**Proteome of mouse dermal fibroblasts cocultured with control keratinocytes under hypoxia (rows 1–312 of 3747)**

Mouse dermal fibroblasts were cocultured for 24 hours with keratinocytes carrying a control GFP adenovirus, at 1% oxygen, and then lysed for whole-cell proteomics. Low oxygen is common in wounds and is thought to help decide whether skin repairs with a scar or regenerates. The study asks how hypoxia and the keratinocyte transcription factor Foxn1 influence fibroblasts.

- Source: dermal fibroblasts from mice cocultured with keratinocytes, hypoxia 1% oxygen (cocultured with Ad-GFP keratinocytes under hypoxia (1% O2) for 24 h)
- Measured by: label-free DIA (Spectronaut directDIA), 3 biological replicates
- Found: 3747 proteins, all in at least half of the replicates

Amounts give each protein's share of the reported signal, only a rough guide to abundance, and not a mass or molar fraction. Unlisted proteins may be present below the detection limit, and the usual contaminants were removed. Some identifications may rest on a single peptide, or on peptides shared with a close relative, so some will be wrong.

Actin, cytoplasmic 2 (Actg1): 4.7%; Histone H4 (H4c1): 2.1%; Histone H2A.J (H2aj): 1.5%; Histone H2B type 1-F/J/L (H2bc7/H2bc9/H2bc4/…): 1.5%; Vimentin (Vim): 1.3%; Elongation factor 1-alpha 1 (Eef1a1): 1.1%; Glyceraldehyde-3-phosphate dehydrogenase (Gapdh): 0.83%; Histone H3.2 (H3c2): 0.82%; Alpha-enolase (Eno1): 0.73%; Pyruvate kinase PKM (Pkm): 0.72%; L-lactate dehydrogenase A chain (Ldha): 0.69%; Retinoic acid receptor responder protein 2 (Rarres2): 0.62%; Ubiquitin-ribosomal protein eS31 fusion protein (Rps27a): 0.58%; Tubulin alpha-1A chain (Tuba1a): 0.58%; Galectin-1 (Lgals1): 0.57%; Transgelin-2 (Tagln2): 0.56%; Tubulin beta-4B chain (Tubb4b): 0.55%; Heat shock 70 kDa protein 1-like (Hspa1l): 0.52%; Annexin A2 (Anxa2): 0.51%; Fructose-bisphosphate aldolase A (Aldoa): 0.5%; Peptidyl-prolyl cis-trans isomerase A (Ppia): 0.47%; Cofilin-1 (Cfl1): 0.46%; Ferritin light chain 1 (Ftl1): 0.43%; Filamin-A (Flna): 0.42%.
Heat shock protein HSP 90-beta (Hsp90ab1): 0.4%; Tropomyosin alpha-1 chain (Tpm1): 0.39%; Myosin regulatory light chain 12B (Myl12b): 0.38%; Myosin-10 (Myh10): 0.38%; Actin, cytoplasmic 1 (Actb): 0.37%; Serpin H1 (Serpinh1): 0.37%; Transgelin (Tagln): 0.35%; Heat shock cognate 71 kDa protein (Hspa8): 0.35%; Profilin-1 (Pfn1): 0.35%; Tubulin beta-5 chain (Tubb5): 0.35%; Myosin-9 (Myh9): 0.35%; Endoplasmin (Hsp90b1): 0.35%; Peroxiredoxin-1 (Prdx1): 0.34%; Prelamin-A/C (Lmna): 0.34%; Radixin (Rdx): 0.34%; Actin, gamma-enteric smooth muscle (Actg2): 0.34%; Thy-1 membrane glycoprotein (Thy1): 0.31%; Filamin-C (Flnc): 0.3%; Histone H1.2 (H1-2): 0.3%; Endoplasmic reticulum chaperone BiP (Hspa5): 0.29%; Elongation factor 2 (Eef2): 0.27%; Annexin A5 (Anxa5): 0.26%; Protein disulfide-isomerase A3 (Pdia3): 0.26%; Protein disulfide-isomerase (P4hb): 0.25%.
Beta-actin-like protein 2 (Actbl2): 0.25%; Cysteine and glycine-rich protein 1 (Csrp1): 0.25%; S-formylglutathione hydrolase (Esd): 0.24%; Calreticulin (Calr): 0.24%; Nucleoside diphosphate kinase B (Nme2): 0.24%; Alpha-actinin-1 (Actn1): 0.24%; Heterogeneous nuclear ribonucleoproteins A2/B1 (Hnrnpa2b1): 0.23%; Myosin-11 (Myh11): 0.22%; ADP/ATP translocase 2 (Slc25a5): 0.21%; Destrin (Dstn): 0.21%; Thioredoxin (Txn): 0.21%; Calponin-2 (Cnn2): 0.2%; Phosphoglycerate kinase 1 (Pgk1): 0.2%; Small ribosomal subunit protein eS6 (Rps6): 0.2%; Ras-related C3 botulinum toxin substrate 1 (Rac1): 0.19%; Gelsolin (Gsn): 0.19%; Phosphoglycerate mutase 1 (Pgam1): 0.19%; ATP synthase F(1) complex subunit alpha, mitochondrial (Atp5f1a): 0.19%; Triosephosphate isomerase (Tpi1): 0.19%; Large ribosomal subunit protein uL2 (Rpl8): 0.18%; Small ribosomal subunit protein uS13 (Rps18): 0.18%; Argininosuccinate synthase (Ass1): 0.18%; GTP-binding nuclear protein Ran (Ran): 0.18%; Small ribosomal subunit protein RACK1 (Rack1): 0.18%.
Myosin light polypeptide 6 (Myl6): 0.17%; 14-3-3 protein beta/alpha (Ywhab): 0.17%; Annexin A1 (Anxa1): 0.17%; Annexin A3 (Anxa3): 0.17%; Small ribosomal subunit protein uS4 (Rps9): 0.16%; Small ribosomal subunit protein uS5 (Rps2): 0.16%; Large ribosomal subunit protein uL16 (Rpl10): 0.16%; Small ribosomal subunit protein eS4 (Rps4x): 0.16%; Eukaryotic initiation factor 4A-I (Eif4a1): 0.16%; Large ribosomal subunit protein eL18 (Rpl18): 0.16%; 14-3-3 protein zeta/delta (Ywhaz): 0.15%; Large ribosomal subunit protein eL6 (Rpl6): 0.15%; Peroxiredoxin-5, mitochondrial (Prdx5): 0.15%; Small ribosomal subunit protein uS15 (Rps13): 0.15%; Small ribosomal subunit protein uS9 (Rps16): 0.15%; Protein disulfide-isomerase A6 (Pdia6): 0.15%; Large ribosomal subunit protein eL14 (Rpl14): 0.15%; Malate dehydrogenase, mitochondrial (Mdh2): 0.15%; Small ribosomal subunit protein uS11 (Rps14): 0.15%; Macrophage migration inhibitory factor (Mif): 0.15%; Small ribosomal subunit protein uS8 (Rps15a): 0.15%; Fibronectin (Fn1): 0.15%; Tubulin beta-2A chain (Tubb2a): 0.14%; Prolyl 4-hydroxylase subunit alpha-2 (P4ha2): 0.14%.
Small ribosomal subunit protein uS2 (Rpsa): 0.14%; Peptidyl-prolyl cis-trans isomerase B (Ppib): 0.14%; Vinculin (Vcl): 0.14%; Reticulon-4 (Rtn4): 0.14%; Eukaryotic translation initiation factor 5A-1 (Eif5a): 0.14%; WD repeat-containing protein 1 (Wdr1): 0.14%; Solute carrier family 25 member 3 (Slc25a3): 0.14%; Tropomyosin alpha-4 chain (Tpm4): 0.14%; Protein S100-A4 (S100a4): 0.14%; Ras-related protein Rab-17 (Rab17): 0.14%; Small ribosomal subunit protein eS1 (Rps3a): 0.13%; Large ribosomal subunit protein uL30 (Rpl7): 0.13%; Peroxiredoxin-6 (Prdx6): 0.13%; Chloride intracellular channel protein 1 (Clic1): 0.13%; Collagen alpha-1(I) chain (Col1a1): 0.13%; ADP/ATP translocase 1 (Slc25a4): 0.13%; ADP-ribosylation factor 3 (Arf3/Arf1): 0.13%; Elongation factor 1-gamma (Eef1g): 0.13%; Small ribosomal subunit protein eS7 (Rps7): 0.13%; Transforming protein RhoA (Rhoa): 0.13%; Large ribosomal subunit protein uL10 (Rplp0): 0.13%; Large ribosomal subunit protein eL15 (Rpl15): 0.13%; Large ribosomal subunit protein eL31 (Rpl31): 0.13%; Calponin-1 (Cnn1): 0.13%.
Serpin B6 (Serpinb6): 0.13%; Large ribosomal subunit protein uL15 (Rpl27a): 0.12%; Small ribosomal subunit protein eS19 (Rps19): 0.12%; Uncharacterized aarF domain-containing protein kinase 5 (Adck5): 0.12%; Small ribosomal subunit protein uS3 (Rps3): 0.12%; Small ribosomal subunit protein eS25 (Rps25): 0.12%; Nucleolin (Ncl): 0.12%; Moesin (Msn): 0.12%; Large ribosomal subunit protein eL24 (Rpl24): 0.12%; Stress-70 protein, mitochondrial (Hspa9): 0.12%; Heat shock protein HSP 90-alpha (Hsp90aa1): 0.12%; Large ribosomal subunit protein eL8 (Rpl7a): 0.12%; Filamin-B (Flnb): 0.12%; Cytoskeleton-associated protein 4 (Ckap4): 0.12%; Lysosome-associated membrane glycoprotein 2 (Lamp2): 0.12%; Serine protease HTRA1 (Htra1): 0.12%; Small ribosomal subunit protein uS7 (Rps5): 0.12%; Glutathione S-transferase Mu 2 (Gstm2): 0.12%; Integrin beta-1 (Itgb1): 0.12%; Ras-related protein Rab-1A (Rab1a): 0.11%; Guanine nucleotide-binding protein G(I)/G(S)/G(T) subunit beta-2 (Gnb2): 0.11%; Transitional endoplasmic reticulum ATPase (Vcp): 0.11%; 60 kDa heat shock protein, mitochondrial (Hspd1): 0.11%; Calponin-3 (Cnn3): 0.11%.
Large ribosomal subunit protein eL28 (Rpl28): 0.11%; Large ribosomal subunit protein eL30 (Rpl30): 0.11%; Heterogeneous nuclear ribonucleoprotein M (Hnrnpm): 0.11%; Coiled-coil domain-containing protein 50 (Ccdc50): 0.11%; Heat shock protein beta-1 (Hspb1): 0.11%; Keratin, type II cytoskeletal 8 (Krt8): 0.11%; Large ribosomal subunit protein uL23 (Rpl23a): 0.11%; RNA-binding protein 3 (Rbm3): 0.11%; Annexin A6 (Anxa6): 0.11%; Large ribosomal subunit protein uL22 (Rpl17): 0.11%; ATP synthase F(1) complex catalytic subunit beta, mitochondrial (Atp5f1b): 0.11%; Heterogeneous nuclear ribonucleoprotein K (Hnrnpk): 0.11%; Clathrin heavy chain 1 (Cltc): 0.1%; Large ribosomal subunit protein eL13 (Rpl13): 0.1%; Fascin (Fscn1): 0.1%; Tubulin alpha-4A chain (Tuba4a): 0.1%; Large ribosomal subunit protein eL20 (Rpl18a): 0.1%; Nucleophosmin (Npm1): 0.1%; Zyxin (Zyx): 0.1%; Large ribosomal subunit protein eL33 (Rpl35a): 0.1%; Mitogen-activated protein kinase kinase kinase 19 (Map3k19): 0.1%; Tropomyosin beta chain (Tpm2): 0.1%; 10 kDa heat shock protein, mitochondrial (Hspe1): 0.1%; Non-selective voltage-gated ion channel VDAC2 (Vdac2): 0.1%.
Large ribosomal subunit protein eL22 (Rpl22): 0.099%; Small ribosomal subunit protein uS17 (Rps11): 0.099%; Arf-GAP with SH3 domain, ANK repeat and PH domain-containing protein 2 (Asap2): 0.099%; Large ribosomal subunit protein eL19 (Rpl19): 0.098%; Prothymosin alpha (Ptma): 0.098%; Plectin (Plec): 0.097%; LIM and SH3 domain protein 1 (Lasp1): 0.097%; Cysteine-rich protein 1 (Crip1): 0.097%; Large ribosomal subunit protein uL4 (Rpl4): 0.096%; Large ribosomal subunit protein eL27 (Rpl27): 0.096%; Dolichyl-diphosphooligosaccharide--protein glycosyltransferase subunit 1 (Rpn1): 0.095%; 14-3-3 protein gamma (Ywhag): 0.095%; Plastin-3 (Pls3): 0.095%; Dimethylaniline monooxygenase [N-oxide-forming] 2 (Fmo2): 0.094%; Large ribosomal subunit protein uL24 (Rpl26): 0.094%; Peptidyl-prolyl cis-trans isomerase FKBP1A (Fkbp1a): 0.093%; Proteolipid protein 2 (Plp2): 0.093%; Cytochrome c oxidase subunit 2 (Mtco2): 0.093%; Rho GDP-dissociation inhibitor 1 (Arhgdia): 0.092%; Phosphatidylethanolamine-binding protein 1 (Pebp1): 0.092%; Large ribosomal subunit protein eL34 (Rpl34): 0.092%; CD44 antigen (Cd44): 0.092%; Heterogeneous nuclear ribonucleoprotein U (Hnrnpu): 0.091%; Glutathione S-transferase omega-1 (Gsto1): 0.091%.
NPC intracellular cholesterol transporter 2 (Npc2): 0.091%; Citrate synthase, mitochondrial (Cs): 0.09%; Elongation factor 1-beta (Eef1b): 0.089%; Poly(rC)-binding protein 1 (Pcbp1): 0.089%; Large ribosomal subunit protein uL13 (Rpl13a): 0.089%; Small ribosomal subunit protein eS10 (Rps10): 0.089%; Small ribosomal subunit protein eS28 (Rps28): 0.088%; Poly(rC)-binding protein 2 (Pcbp2): 0.088%; Cathepsin B (Ctsb): 0.086%; Tubulin beta-6 chain (Tubb6): 0.086%; GTPase Era, mitochondrial (Eral1): 0.086%; Leucine-rich repeat-containing protein 59 (Lrrc59): 0.086%; Large ribosomal subunit protein eL29 (Rpl29): 0.085%; Guanine nucleotide-binding protein G(i) subunit alpha-2 (Gnai2): 0.085%; Heterogeneous nuclear ribonucleoprotein A1 (Hnrnpa1): 0.085%; Peptidyl-prolyl cis-trans isomerase FKBP10 (Fkbp10): 0.085%; Heterogeneous nuclear ribonucleoproteins C1/C2 (Hnrnpc): 0.084%; Large ribosomal subunit protein eL42 (Rpl36a): 0.084%; Collagen alpha-2(I) chain (Col1a2): 0.084%; Fibulin-2 (Fbln2): 0.083%; Small ribosomal subunit protein eS12 (Rps12): 0.083%; Myosin regulatory light polypeptide 9 (Myl9): 0.082%; Polypyrimidine tract-binding protein 1 (Ptbp1): 0.081%; Rab GDP dissociation inhibitor beta (Gdi2): 0.081%.
Calumenin (Calu): 0.08%; Small ribosomal subunit protein eS8 (Rps8): 0.08%; Dolichyl-diphosphooligosaccharide--protein glycosyltransferase 48 kDa subunit (Ddost): 0.08%; Large ribosomal subunit protein uL29 (Rpl35): 0.08%; Surfeit locus protein 4 (Surf4): 0.08%; Myristoylated alanine-rich C-kinase substrate (Marcks): 0.08%; Dihydropyrimidinase-related protein 2 (Dpysl2): 0.08%; Transaldolase (Taldo1): 0.08%; Histone H1.5 (H1-5): 0.08%; Large ribosomal subunit protein uL14 (Rpl23): 0.079%; Protein S100-A6 (S100a6): 0.079%; Actin-related protein 2/3 complex subunit 4 (Arpc4): 0.079%; Large ribosomal subunit protein uL11 (Rpl12): 0.078%; ATP-dependent RNA helicase DDX3X (Ddx3x): 0.078%; Small ribosomal subunit protein uS12 (Rps23): 0.078%; Large ribosomal subunit protein eL38 (Rpl38): 0.078%; Talin-1 (Tln1): 0.077%; Non-selective voltage-gated ion channel VDAC1 (Vdac1): 0.077%; Elongation factor 1-delta (Eef1d): 0.077%; Large ribosomal subunit protein uL5 (Rpl11): 0.076%; Glutathione S-transferase P 1 (Gstp1): 0.076%; Small ribosomal subunit protein eS27-like (Rps27l): 0.076%; Macrophage-capping protein (Capg): 0.076%; Metallothionein-1 (Mt1): 0.076%.
Asparagine--tRNA ligase, cytoplasmic (Nars1): 0.076%; Small ribosomal subunit protein eS21 (Rps21): 0.075%; Metallothionein-2 (Mt2): 0.075%; Actin-related protein 3 (Actr3): 0.074%; Alpha-actinin-4 (Actn4): 0.074%; Peptidyl-prolyl cis-trans isomerase C (Ppic): 0.073%; NADH-cytochrome b5 reductase 3 (Cyb5r3): 0.073%; Adenylyl cyclase-associated protein 1 (Cap1): 0.073%; LIM domain and actin-binding protein 1 (Lima1): 0.073%; Prolyl 4-hydroxylase subunit alpha-1 (P4ha1): 0.073%; Spectrin beta chain, non-erythrocytic 1 (Sptbn1): 0.073%; Transketolase (Tkt): 0.072%; Protein NDRG1 (Ndrg1): 0.072%; Lamin-B2 (Lmnb2): 0.072%; Protein transport protein Sec61 subunit beta (Sec61b): 0.072%; Superoxide dismutase [Cu-Zn] (Sod1): 0.071%; N(G),N(G)-dimethylarginine dimethylaminohydrolase 1 (Ddah1): 0.071%; High mobility group protein B1 (Hmgb1): 0.071%; Serine/arginine-rich splicing factor 3 (Srsf3): 0.071%; 6-phosphogluconate dehydrogenase, decarboxylating (Pgd): 0.071%; Septin-2 (Septin2): 0.07%; Lactoylglutathione lyase (Glo1): 0.07%; Synaptic vesicle membrane protein VAT-1 homolog (Vat1): 0.07%; Ras-related protein Rab-11A (Rab11a): 0.07%.
Glucose-6-phosphate isomerase (Gpi): 0.069%; Small ribosomal subunit protein uS10 (Rps20): 0.069%; Large ribosomal subunit protein eL21 (Rpl21): 0.069%; Collagen alpha-1(XII) chain (Col12a1): 0.068%; Heterogeneous nuclear ribonucleoprotein A3 (Hnrnpa3): 0.068%; Large ribosomal subunit protein uL1 (Rpl10a): 0.068%; Fatty acid-binding protein 5 (Fabp5): 0.068%; Galectin-3 (Lgals3): 0.068%; Peroxiredoxin-2 (Prdx2): 0.068%; Non-POU domain-containing octamer-binding protein (Nono): 0.068%; Polyadenylate-binding protein 1 (Pabpc1): 0.068%; Myeloid-associated differentiation marker (Myadm): 0.068%; Heat shock-related 70 kDa protein 2 (Hspa2): 0.068%; Heterogeneous nuclear ribonucleoprotein A/B (Hnrnpab): 0.068%; Heterogeneous nuclear ribonucleoprotein F (Hnrnpf): 0.067%; Ras suppressor protein 1 (Rsu1): 0.067%; Protein transport protein Sec61 subunit alpha isoform 1 (Sec61a1): 0.066%; Y-box-binding protein 1 (Ybx1): 0.066%; Chloride intracellular channel protein 4 (Clic4): 0.066%; Thrombospondin-1 (Thbs1): 0.066%; Glutathione S-transferase Mu 1 (Gstm1): 0.066%; Lysosome-associated membrane glycoprotein 1 (Lamp1): 0.066%; ADP-ribosylation factor 4 (Arf4): 0.065%; T-complex protein 1 subunit gamma (Cct3): 0.065%.
Calnexin (Canx): 0.065%; Heme oxygenase 1 (Hmox1): 0.065%; Cathepsin Z (Ctsz): 0.065%; Unconventional myosin-Ic (Myo1c): 0.065%; Palladin (Palld): 0.064%; Cytochrome c oxidase subunit 6C (Cox6c): 0.064%; Cathepsin D (Ctsd): 0.064%; Protein-lysine 6-oxidase (Lox): 0.063%; Serine/arginine-rich splicing factor 2 (Srsf2): 0.063%; PDZ and LIM domain protein 7 (Pdlim7): 0.062%; Thioredoxin domain-containing protein 5 (Txndc5): 0.062%; Ubiquitin-like modifier-activating enzyme 1 (Uba1): 0.062%; F-actin-capping protein subunit alpha-1 (Capza1): 0.062%; PDZ and LIM domain protein 1 (Pdlim1): 0.062%; Prostaglandin E synthase 3 (Ptges3): 0.061%; Transmembrane emp24 domain-containing protein 9 (Tmed9): 0.061%; Aldehyde dehydrogenase, mitochondrial (Aldh2): 0.061%; Cell division control protein 42 homolog (Cdc42): 0.061%; Ras GTPase-activating-like protein IQGAP1 (Iqgap1): 0.061%; Sorcin (Sri): 0.061%; Large ribosomal subunit protein uL3 (Rpl3): 0.06%; Dolichyl-diphosphooligosaccharide--protein glycosyltransferase subunit STT3A (Stt3a): 0.06%; Ribosome-binding protein 1 (Rrbp1): 0.06%; Glucosidase 2 subunit beta (Prkcsh): 0.06%.

Glycolytic enzymes rank high, including GAPDH, alpha-enolase, lactate dehydrogenase A, pyruvate kinase and aldolase A. This fits the shift towards glycolysis that low oxygen drives. Fibroblast markers such as vimentin, Thy-1 and Serpin H1 are prominent, and so is the secreted adipokine chemerin (Rarres2).